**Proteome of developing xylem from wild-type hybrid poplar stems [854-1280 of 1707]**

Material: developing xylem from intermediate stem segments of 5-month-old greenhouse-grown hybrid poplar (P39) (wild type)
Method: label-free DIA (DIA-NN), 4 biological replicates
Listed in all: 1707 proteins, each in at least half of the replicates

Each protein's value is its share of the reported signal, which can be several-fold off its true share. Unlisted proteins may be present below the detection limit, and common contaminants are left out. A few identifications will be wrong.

gene,description,abundance (ppm)
D5086_0000217790,ABC transporter family protein,150
D5086_0000318110,Glycine cleavage system P-protein N-terminal domain-containing protein,150
D5086_0000313000,Carbonic anhydrase,150
D5086_0000243620,Carboxypeptidase,150
D5086_0000203440,MHD domain-containing protein,150
D5086_0000256540,"DNA repair RAD52-like protein 2, chloroplastic",150
D5086_0000322860,PABS domain-containing protein,150
D5086_0000023440,Large ribosomal subunit protein uL18 C-terminal eukaryotes domain-containing protein,150
D5086_0000271400,Ribulose-phosphate 3-epimerase,150
D5086_0000004270,3-deoxy-8-phosphooctulonate synthase,140
D5086_0000028810,Glutamine synthetase,140
D5086_0000035500,60S ribosomal protein L38,140
D5086_0000219360,ATP citrate synthase,140
D5086_0000302540,PITH domain-containing protein,140
D5086_0000277460,Polyadenylate-binding protein,140
D5086_0000024340,60S ribosomal protein L28-1-like,140
D5086_0000019500,Uricase,140
D5086_0000005930,Tryptophan synthase,140
D5086_0000187340,Proteasome subunit beta,140
D5086_0000318280,K Homology domain-containing protein,140
D5086_0000277910,"3-oxo-Delta(4,5)-steroid 5-beta-reductase-like",140
D5086_0000006930,DUF3700 domain-containing protein,140
D5086_0000112730,T-complex protein 1 subunit zeta 1,140
D5086_0000322950,Survival protein SurE-like phosphatase/nucleotidase domain-containing protein,140
D5086_0000207470,Vacuolar protein sorting-associated protein 53 A,140
D5086_0000045230,Tubulin gamma chain,140
D5086_0000010640,GTP-binding family protein,140
D5086_0000130770,Proteasome subunit alpha type 4 family protein,140
D5086_0000309710,"Betaine aldehyde dehydrogenase 1, chloroplastic-like",140
D5086_0000252980,Glucose-6-phosphate isomerase,140
D5086_0000288150,ATPase ASNA1-like,140
D5086_0000001190,"Formate dehydrogenase, mitochondrial",140
D5086_0000082440,Proline iminopeptidase,140
D5086_0000089770,Tubulin folding cofactor B family protein,140
D5086_0000036480,Universal stress protein A-like protein,140
D5086_0000325000,Sucrose synthase,140
D5086_0000064150,Sulfurtransferase,140
D5086_0000001430,Small ubiquitin-related modifier,140
D5086_0000244910,RuvB-like helicase,140
D5086_0000295380,Conserved oligomeric Golgi complex subunit 1,140
D5086_0000112140,Histone deacetylase 5,140
D5086_0000098600,Xyloglucan endotransglucosylase/hydrolase,140
D5086_0000157440,Uncharacterized protein,140
D5086_0000046340,DEAD-box ATP-dependent RNA helicase 8-like,140
D5086_0000046870,Subtilisin-like protease SBT4.14,140
D5086_0000046440,RmlD-like substrate binding domain-containing protein,140
D5086_0000066330,Cytochrome b5 isoform Cb5-C family protein,140
D5086_0000280260,60S ribosomal protein L26B,140
D5086_0000081910,60S ribosomal protein L36,140
D5086_0000321920,Inositol-tetrakisphosphate 1-kinase,140
D5086_0000155480,40S ribosomal protein S12,140
D5086_0000300090,Aha1 domain-containing family protein,140
D5086_0000257720,Thioredoxin domain-containing protein,130
D5086_0000162690,Poly(U)-specific endoribonuclease-B,130
D5086_0000294960,Glyceraldehyde-3-phosphate dehydrogenase,130
D5086_0000179070,phosphoserine phosphatase,130
D5086_0000166840,Protein ASPARTIC PROTEASE IN GUARD CELL 1,130
D5086_0000293780,Probable 6-phosphogluconolactonase,130
D5086_0000265960,RRM domain-containing protein,130
D5086_0000005880,Microtubule-associated protein TORTIFOLIA1-like,130
D5086_0000319430,3-isopropylmalate dehydrogenase,130
D5086_0000042860,Importin subunit alpha,130
D5086_0000087030,Thioredoxin h family protein,130
D5086_0000134690,NmrA-like domain-containing protein,130
D5086_0000287920,BEACH domain-containing protein C2,130
D5086_0000268320,Adaptin family protein,130
D5086_0000176360,beta-fructofuranosidase,130
D5086_0000012890,Tropinone reductase,130
D5086_0000243940,Fasciclin-like arabinogalactan protein 12,130
D5086_0000077120,Protein MEMO1,130
D5086_0000229500,V-type proton ATPase subunit E,130
D5086_0000203730,Galacturonokinase,130
D5086_0000232740,"Acylpyruvase FAHD1, mitochondrial",130
D5086_0000110280,Importin beta-2 subunit family protein,130
D5086_0000116930,Patellin-3,130
D5086_0000214290,116 kDa U5 small nuclear ribonucleoprotein component,130
D5086_0000118280,20 kDa chaperonin family protein,130
D5086_0000092080,Proteasome subunit beta,130
D5086_0000327580,60S ribosomal protein L6,130
D5086_0000058940,"Glycine-rich RNA-binding protein 2, mitochondrial-like",130
D5086_0000197520,Aminotransferase class 1 and 2 family protein,130
D5086_0000177630,phosphomevalonate kinase,130
D5086_0000257980,Stress-response A/B barrel domain-containing protein,130
D5086_0000059540,Pleckstrin-likey domain-containing family A member 8-like,130
D5086_0000106720,26S proteasome non-ATPase regulatory subunit 1 homolog,130
D5086_0000235260,UspA domain-containing protein,120
D5086_0000086660,Calmodulin-binding family protein,120
D5086_0000275860,"6-phosphogluconate dehydrogenase, decarboxylating",120
D5086_0000132630,Phosducin thioredoxin-like domain-containing protein,120
D5086_0000258660,Salicylic acid-binding protein 2-like,120
D5086_0000250370,26S proteasome regulatory subunit 4-like A-like,120
KATNA1,Katanin p60 ATPase-containing subunit A1,120
D5086_0000040750,Ubiquitin-fold modifier 1,120
D5086_0000114410,Succinate--CoA ligase,120
D5086_0000009940,Eukaryotic translation initiation factor 3 subunit G,120
D5086_0000279140,AP-1 complex subunit mu-2-like,120
D5086_0000162370,Plasminogen activator inhibitor 1 RNA-binding protein-like,120
D5086_0000116290,Uncharacterized protein,120
D5086_0000314090,Arogenate dehydratase,120
D5086_0000120770,Glutaredoxin-dependent peroxiredoxin,120
D5086_0000291470,UDP-arabinopyranose mutase,120
D5086_0000016650,Actin-depolymerizing factor 1-like,120
D5086_0000213100,DUF538 domain-containing protein,120
D5086_0000294760,Importin beta-2 subunit family protein,120
D5086_0000073920,Armadillo/beta-catenin repeat family protein,120
D5086_0000266600,3-oxoacyl-[acyl-carrier-protein] reductase,120
D5086_0000020460,V-type proton ATPase catalytic subunit A,120
D5086_0000000350,Glucose-1-phosphate adenylyltransferase,120
D5086_0000222610,Uncharacterized protein,120
D5086_0000188470,Eukaryotic translation initiation factor 3 subunit J,120
D5086_0000036860,Conserved oligomeric Golgi complex subunit 3,120
D5086_0000065650,Single-stranded DNA binding protein Ssb-like OB fold domain-containing protein,120
D5086_0000077880,ADP-ribosylation factor family protein,120
D5086_0000290590,Malic enzyme,120
D5086_0000292680,C2 NT-type domain-containing protein,120
D5086_0000190970,17.9 kDa class II heat shock protein-like,120
D5086_0000106550,Ubiquitin-associated domain-containing family protein,110
D5086_0000137990,L-arabinokinase-like,110
D5086_0000320300,T-complex protein 1 subunit delta,110
D5086_0000091590,Oxysterol-binding family protein,110
D5086_0000100030,dihydroxy-acid dehydratase,110
D5086_0000299630,TPX2 C-terminal domain-containing protein,110
D5086_0000122560,"glutamate-1-semialdehyde 2,1-aminomutase",110
D5086_0000286310,Multi-copper oxidase type 1 family protein,110
D5086_0000212500,Dynamin-like family protein,110
D5086_0000175330,UDP-glucose 4-epimerase,110
D5086_0000096120,glucose-6-phosphate 1-epimerase,110
D5086_0000184140,Phosphopantetheine adenylyltransferase,110
D5086_0000030610,Glutaredoxin-dependent peroxiredoxin,110
D5086_0000132930,Sialate O-acetylesterase domain-containing protein,110
D5086_0000317930,Mitogen-activated protein kinase kinase 2-like,110
D5086_0000092120,Aspartate aminotransferase,110
D5086_0000032590,Ribosomal protein L19,110
D5086_0000095090,Serine/threonine-protein phosphatase,110
D5086_0000006450,NAD(P)H dehydrogenase (quinone),110
D5086_0000008090,tryptophan synthase,110
D5086_0000052380,3-hydroxyisobutyryl-CoA hydrolase,110
D5086_0000067740,Conserved oligomeric Golgi complex subunit 6,110
D5086_0000052680,WD-40 repeat-containing protein MSI4-like,110
D5086_0000152730,Phosphotransferase,110
D5086_0000293440,Stress-response A/B barrel domain-containing protein,110
D5086_0000052510,asparagine--tRNA ligase,110
D5086_0000002590,Delta-aminolevulinic acid dehydratase,110
D5086_0000011010,Histone H4,110
D5086_0000326490,Argonaute 4 family protein,110
D5086_0000007890,"30S ribosomal protein S19, chloroplastic",110
D5086_0000247390,Acyl-coenzyme A oxidase,110
D5086_0000167370,Pyruvate dehydrogenase E1 component subunit alpha,110
D5086_0000027120,COBRA-like protein,110
D5086_0000077570,Early nodulin-like protein 1,110
D5086_0000053150,Myosin-17-like,110
D5086_0000051060,Uncharacterized protein,110
D5086_0000281720,"3'(2'),5'-bisphosphate nucleotidase",110
D5086_0000068010,glutathione transferase,110
D5086_0000123020,U5 small nuclear ribonucleoprotein 200 kDa helicase-like,110
D5086_0000277750,MFP1 attachment factor 1 family protein,110
D5086_0000281980,GDSL esterase/lipase,110
D5086_0000124380,Glutaredoxin,110
D5086_0000230620,Enhancer of mRNA-decapping protein 4-like,110
D5086_0000001060,Fasciclin-like AGP 12 family protein,110
D5086_0000196590,Chloroplast nucleoid DNA-binding family protein,110
D5086_0000014030,Uncharacterized protein,110
D5086_0000037890,Alpha-xylosidase family protein,110
D5086_0000204240,Sucrose-phosphate synthase,100
D5086_0000280210,2-isopropylmalate synthase,100
D5086_0000276760,Uncharacterized protein,100
D5086_0000190520,NADH-cytochrome b5 reductase,100
D5086_0000092750,Uncharacterized protein,100
D5086_0000021110,60S ribosomal protein L32,100
D5086_0000055320,RuvB-like helicase,100
D5086_0000069960,Acyl-coenzyme A oxidase,100
D5086_0000116630,Cytochrome c family protein,100
D5086_0000001220,Eukaryotic translation initiation factor 4C,100
D5086_0000009490,60S acidic ribosomal protein P0,100
D5086_0000225250,Obg-like ATPase 1,100
D5086_0000298050,Ras-related protein Rab11D,100
D5086_0000150630,N-carbamyl-L-amino acid hydrolase family protein,100
D5086_0000324200,Large ribosomal subunit protein uL6 alpha-beta domain-containing protein,100
D5086_0000212730,26S proteasome non-ATPase regulatory subunit family protein,100
D5086_0000008460,Homocysteine S-methyltransferase 2 isoform X1,100
D5086_0000091760,TOG domain-containing protein,100
D5086_0000058090,60S ribosomal protein L18a,100
D5086_0000046850,phospholipase D,100
D5086_0000073160,Cell division control protein 2 1,100
D5086_0000136320,Transportin-1-like,100
D5086_0000038630,Polyadenylate-binding protein RBP45C-like isoform X3,100
D5086_0000219040,Small ribosomal subunit protein uS2,100
D5086_0000006680,Putative ADP-ribosylation factor GTPase-activating protein AGD5,100
D5086_0000104550,cAMP-regulated phosphoprotein 19-related protein,100
D5086_0000067800,ABC transporter E family member 2,100
D5086_0000132200,LIM domain protein GLIM1a,100
D5086_0000216140,Macro domain-containing protein,99
D5086_0000068740,Trafficking protein particle complex II-specific subunit 120-like,99
D5086_0000078870,Small ribosomal subunit protein eS1,99
D5086_0000018700,Pyruvate kinase,99
D5086_0000265060,Pyruvate kinase,99
D5086_0000015440,Coronatine-insensitive protein 1,99
D5086_0000144220,Importin alpha-1 subunit family protein,98
D5086_0000169600,60S ribosomal protein L31,98
D5086_0000204740,TBCC domain-containing protein 1,98
D5086_0000247750,UDP-N-acetylglucosamine diphosphorylase 1-like,98
D5086_0000210920,UBX domain-containing family protein,98
D5086_0000228740,Uncharacterized protein,98
D5086_0000207540,HIT domain-containing protein,97
D5086_0000063540,non-specific serine/threonine protein kinase,97
D5086_0000050100,Pseudouridine synthase and archaeosine transglycosylase domain-containing family protein,97
D5086_0000166680,Carboxypeptidase,97
D5086_0000144450,GTP-binding protein SAR1A,97
D5086_0000168950,RAN BINDING protein 1,97
D5086_0000041620,Elongation factor Tu,97
D5086_0000237860,Nascent polypeptide-associated complex subunit alpha-like protein 2 isoform X2,96
D5086_0000120220,DNA damage-binding protein 1a isoform X1,96
D5086_0000236280,Proliferation-associated protein 2G4-like,96
D5086_0000006800,TRAPP II complex TRAPPC10 C-terminal domain-containing protein,96
D5086_0000183510,3-biphosphoglycerate-independent phosphoglycerate mutase family protein,96
D5086_0000098510,U2 small nuclear ribonucleoprotein A,95
D5086_0000136500,Coiled-coil domain-containing protein 124,95
D5086_0000191470,Uncharacterized protein,95
D5086_0000047160,Guanine nucleotide exchange family protein,95
D5086_0000069170,Ankyrin repeat domain-containing protein 12,94
D5086_0000146380,Dienelactone hydrolase family protein,94
D5086_0000163080,Trafficking protein particle complex subunit,94
D5086_0000005770,Polyadenylate-binding protein RBP45C-like,94
D5086_0000157460,14-3-3-like protein GF14 iota,94
D5086_0000139400,Mitogen-activated protein kinase,93
D5086_0000090990,Prefoldin-related KE2 family protein,93
D5086_0000206440,Kinesin-like protein,93
D5086_0000119980,glycerophosphodiester phosphodiesterase,92
D5086_0000092460,V-type proton ATPase subunit H,92
D5086_0000291300,NEDD8-activating enzyme E1 regulatory subunit,92
D5086_0000125450,Peptidase family protein,91
D5086_0000233100,Histone-arginine methyltransferase 1.3,91
D5086_0000005300,Uridine kinase,91
D5086_0000180570,YbaK/aminoacyl-tRNA synthetase-associated domain-containing protein,91
D5086_0000276720,UPF0160 protein C27H6.8,91
D5086_0000194840,Glucose-induced degradation protein 8-like,91
D5086_0000042430,RRM domain-containing protein,90
D5086_0000087380,Proteasome subunit alpha type,90
D5086_0000183770,NAD(P)H dehydrogenase (quinone),90
D5086_0000082550,Peptide-methionine (R)-S-oxide reductase,90
D5086_0000035630,Importin N-terminal domain-containing protein,90
D5086_0000166240,Branched-chain-amino-acid aminotransferase,90
D5086_0000285020,Patatin,90
D5086_0000081610,Apoptosis inhibitor 5-like,89
D5086_0000104780,Vesicle transport v-SNARE 13-like,89
D5086_0000311330,ubiquitinyl hydrolase 1,89
D5086_0000070310,Acyl-[acyl-carrier-protein] desaturase,89
D5086_0000092100,La protein 1,88
D5086_0000078740,EF-hand domain-containing protein,88
D5086_0000290160,60S ribosomal protein L28-1-like,88
D5086_0000251410,Cyclase-associated protein 1-like,88
D5086_0000309870,5-formyltetrahydrofolate cyclo-ligase,88
D5086_0000296040,S1 motif domain-containing protein,88
D5086_0000148300,Hydroxyacylglutathione hydrolase cytoplasmic family protein,87
D5086_0000299460,60S ribosomal protein L27a-2,87
D5086_0000259640,Methionine aminopeptidase 2,87
D5086_0000240350,Peptide-N4-(N-acetyl-beta-glucosaminyl)asparagine amidase A-like,87
D5086_0000210420,Ribosomal protein L12,87
D5086_0000273410,Putative methyltransferase PMT26 isoform X3,87
D5086_0000176640,Conserved oligomeric Golgi complex subunit 7,86
D5086_0000256140,Glycyl-tRNA synthetase family protein,85
D5086_0000027280,RRM domain-containing protein,85
D5086_0000122960,Ubiquitin-like modifier-activating enzyme 5,85
D5086_0000224110,LIM zinc-binding domain-containing protein,85
D5086_0000000240,Glyoxylate/succinic semialdehyde reductase 1-like,85
D5086_0000216130,Superoxide dismutase,85
D5086_0000287680,Ribosomal protein S13,85
D5086_0000234020,alanine transaminase,84
D5086_0000005480,Tubulin beta chain,84
D5086_0000176350,Monocopper oxidase-like protein SKU5,84
D5086_0000191110,Conserved oligomeric Golgi complex subunit 8,83
D5086_0000003120,VHS domain-containing family protein,83
D5086_0000146190,ATP-dependent (S)-NAD(P)H-hydrate dehydratase,83
D5086_0000267700,Bet v I/Major latex protein domain-containing protein,83
D5086_0000152600,Tubulin beta chain,83
D5086_0000048840,Thioredoxin domain-containing protein,83
D5086_0000000630,Nitrile-specifier protein 5,82
D5086_0000055220,Caffeic acid 3-O-methyltransferase,82
D5086_0000078800,ribose-5-phosphate isomerase,82
D5086_0000296820,Putative transcriptional coactivator family protein,81
D5086_0000151910,Prolyl endopeptidase,81
D5086_0000054530,CCT-beta,81
D5086_0000259290,"Putative fructokinase-6, chloroplastic",81
D5086_0000044050,Peptidase C1A papain C-terminal domain-containing protein,81
D5086_0000011610,V-type proton ATPase subunit G,80
D5086_0000201910,Damage-control phosphatase ARMT1-like metal-binding domain-containing protein,80
D5086_0000156390,Polypyrimidine tract-binding protein-like 3 isoform X4,80
D5086_0000275230,Fasciclin-like AGP 7,80
D5086_0000054630,Isocitrate dehydrogenase family protein,80
D5086_0000115670,Protein phosphatase inhibitor 2-like isoform X2,80
D5086_0000302510,NADP-dependent oxidoreductase domain-containing protein,80
D5086_0000198440,Pyruvate dehydrogenase E1 component subunit beta,80
D5086_0000115140,Iron-binding zinc finger CDGSH type domain-containing protein,79
D5086_0000262370,Microtubule-associated protein futsch-like isoform X1,79
D5086_0000063480,Uncharacterized protein,79
D5086_0000266050,Pre-mRNA-processing factor 19,79
D5086_0000125300,Mitogen-activated protein kinase,79
D5086_0000246150,Enoyl reductase (ER) domain-containing protein,79
D5086_0000308520,"28 kDa ribonucleoprotein, chloroplastic-like",79
D5086_0000055090,Gamma-tonoplast intrinsic protein 2,79
D5086_0000292920,SWIB complex BAF60b domain-containing family protein,78
D5086_0000108640,10 kDa chaperonin family protein,78
D5086_0000094790,Proteasome subunit alpha type,78
D5086_0000308430,peptide-methionine (S)-S-oxide reductase,78
D5086_0000263980,Spermidine synthase family protein,78
D5086_0000006060,SUI1 domain-containing protein,77
D5086_0000001800,Aconitate hydratase,77
D5086_0000312070,Serine/threonine-protein phosphatase,77
D5086_0000226630,adenine phosphoribosyltransferase,77
D5086_0000302530,Peptide-N(4)-(N-acetyl-beta-glucosaminyl)asparagine amidase,77
D5086_0000018460,Acyl-CoA-binding domain-containing protein 4 isoform X1,77
D5086_0000299540,MD-2-related lipid recognition domain-containing family protein,77
D5086_0000200940,"SufE-like protein, chloroplastic",77
D5086_0000232310,Vacuolar protein sorting-associated protein 37C,77
D5086_0000134480,Coatomer subunit gamma,76
D5086_0000034530,aldehyde dehydrogenase (NAD(+)),76
D5086_0000155650,60S ribosomal protein L18a,76
D5086_0000256150,glycine--tRNA ligase,76
D5086_0000212490,UDP-glucose 4-epimerase,76
D5086_0000025200,Signal recognition particle 54 kDa protein,76
D5086_0000233970,60S ribosomal protein L27,76
D5086_0000245130,T-complex protein 1 subunit eta,76
D5086_0000047230,Proteasome subunit beta,75
D5086_0000199400,ENOYL-ACP REDUCTASE 1 family protein,75
D5086_0000245960,RRM domain-containing protein,75
D5086_0000321520,DYNAMIN-LIKE protein 5,75
D5086_0000261750,TBCC domain-containing protein 1,75
D5086_0000036250,Prefoldin subunit 3,75
D5086_0000289160,phenylalanine--tRNA ligase,75
D5086_0000073630,Ferredoxin--nitrite reductase family protein,74
D5086_0000056010,Proteasome subunit alpha type,74
D5086_0000304960,Nascent polypeptide-associated complex subunit beta,74
D5086_0000236410,diaminopimelate epimerase,74
D5086_0000249040,AB hydrolase-1 domain-containing protein,74
D5086_0000091360,PDE1 SUPPRESSOR 1 family protein,74
D5086_0000066990,VOC domain-containing protein,74
D5086_0000174800,Beta-adaptin-like protein,74
D5086_0000102970,Ornithine aminotransferase,74
D5086_0000078210,Cullin-associated NEDD8-dissociated protein 1-like,74
D5086_0000086370,Peptidyl-prolyl cis-trans isomerase,74
D5086_0000300340,"Myosin heavy chain, fast skeletal muscle",73
D5086_0000122880,Nuclear transcription factor Y subunit C-1-like,73
D5086_0000129190,Ubiquitin carboxyl-terminal hydrolase,73
D5086_0000079230,Acyl carrier protein,73
D5086_0000152140,Eukaryotic translation initiation factor 3 subunit C,73
D5086_0000109620,Syntaxin 131 family protein,73
D5086_0000177200,ATP-dependent Clp protease proteolytic subunit,73
D5086_0000019600,5'-nucleotidase,73
D5086_0000167360,60S acidic ribosomal protein P1-like isoform X1,73
D5086_0000019720,40S ribosomal protein S28,72
D5086_0000049770,Importin subunit alpha,72
D5086_0000313970,RAB6-interacting golgin,72
D5086_0000045960,Cysteine synthase,71
D5086_0000083000,Enoyl reductase (ER) domain-containing protein,71
D5086_0000322070,UBX domain-containing protein,71
D5086_0000319560,Protein disulfide isomerase-like 1-6,71
D5086_0000037750,Serine/threonine-protein phosphatase 2A 65 kDa regulatory subunit A beta isoform,71
D5086_0000011140,TONNEAU 1B family protein,71
D5086_0000120260,187-kDa microtubule-associated protein AIR9,70
D5086_0000297820,DUF4057 domain-containing protein,70
D5086_0000153810,NECAP PHear domain-containing protein,70
D5086_0000264930,Perakine reductase-like,70
D5086_0000284340,Serine/threonine-protein phosphatase 2A 55 kDa regulatory subunit B,70
D5086_0000257330,Putative importin-7-like protein,70
D5086_0000053470,Thiol protease aleurain-like,70
D5086_0000212840,ABC transporter F family member 3,69
D5086_0000221080,MIF4G domain-containing protein,69
D5086_0000063670,U-box domain-containing family protein,69
D5086_0000284240,Putative polygalacturonase,69
D5086_0000260270,TPX2 C-terminal domain-containing protein,69
D5086_0000226570,beta-ketoacyl-[acyl-carrier-protein] synthase III,69
D5086_0000287170,Phosphoglycerate mutase family protein,68
D5086_0000243340,Sm-like protein LSM2,68
D5086_0000057630,mannose-1-phosphate guanylyltransferase,68
LSM3,U6 snRNA-associated Sm-like protein LSm3,68
D5086_0000251120,"Diaminopimelate decarboxylase 2, chloroplastic-like isoform X1",67
D5086_0000119280,"Ferredoxin--NADP reductase, chloroplastic",67
D5086_0000157660,Probable 6-phosphogluconolactonase,67
D5086_0000081280,Acetylornithine deacetylase-like isoform X2,67
D5086_0000298890,NECAP PHear domain-containing protein,67
D5086_0000235550,acetyl-CoA carboxytransferase,67
D5086_0000121980,"tRNA(Adenine(34)) deaminase, chloroplastic-like",67
D5086_0000083390,"Aldehyde dehydrogenase family 2 member B4, mitochondrial-like",67
D5086_0000027780,Chaperonin 10 family protein,67
D5086_0000173130,RRM domain-containing protein,66
D5086_0000065490,RNA helicase,66
D5086_0000308370,MA3 domain-containing family protein,66
D5086_0000122270,Uncharacterized protein,65
D5086_0000052880,AP complex subunit sigma,65
D5086_0000174700,Putative polygalacturonase,65
D5086_0000115120,CHORD domain-containing protein,65
D5086_0000052190,lactoylglutathione lyase,65
D5086_0000320770,Bifunctional purine biosynthesis protein purH,65
D5086_0000087300,Inositol-pentakisphosphate 2-kinase,65
D5086_0000071610,Putative LRR receptor-like serine/threonine-protein kinase,65
D5086_0000066260,Desumoylating isopeptidase 1,65
D5086_0000073030,Prefoldin family protein,65
D5086_0000118710,"glucan endo-1,3-beta-D-glucosidase",64
D5086_0000295100,Succinate-semialdehyde dehydrogenase,64
D5086_0000168670,Putative cinnamoyl-CoA reductase family protein,64
D5086_0000078130,dynamin GTPase,64
D5086_0000174350,Calnexin family protein,64
D5086_0000217830,Lactoylglutathione lyase,64
D5086_0000114180,PCI domain-containing protein,64
D5086_0000238050,Protein MOR1-like,64
D5086_0000140730,40S ribosomal protein S19-3,63
D5086_0000100830,Deoxyhypusine synthase,63
D5086_0000279540,Succinyl-CoA ligase,63
D5086_0000196740,FH INTERACTING protein 1,63
D5086_0000262540,GHMP kinase-related family protein,63
D5086_0000273450,DNA polymerase,63
D5086_0000223300,Vacuolar protein sorting-associated protein 4B-like,62
D5086_0000001170,Heterogeneous nuclear ribonucleoprotein 1-like,62
D5086_0000239370,26S proteasome non-ATPase regulatory subunit 5,62
D5086_0000220360,Cinnamoyl-CoA reductase 1-like isoform X2,62
D5086_0000083840,Sucrose-phosphate synthase,62
D5086_0000305880,Putative cathepsin B-like protease family protein,61
D5086_0000099290,Amidohydrolase-related domain-containing protein,61
D5086_0000225070,Putative polygalacturonase,61
D5086_0000100540,Trafficking protein particle complex subunit 2 isoform X2,61
D5086_0000205660,Transcription factor Pur-alpha 1-like,61
D5086_0000300000,60S ribosomal protein L21,61
D5086_0000167380,Conserved oligomeric Golgi complex subunit 4,61
D5086_0000073840,Alpha/beta hydrolase fold-3 domain-containing protein,61
D5086_0000134470,Ras-related protein Rab7,61
D5086_0000260790,Activator of Hsp90 ATPase AHSA1-like N-terminal domain-containing protein,60
D5086_0000037840,Dihydrolipoamide acetyltransferase component of pyruvate dehydrogenase complex,60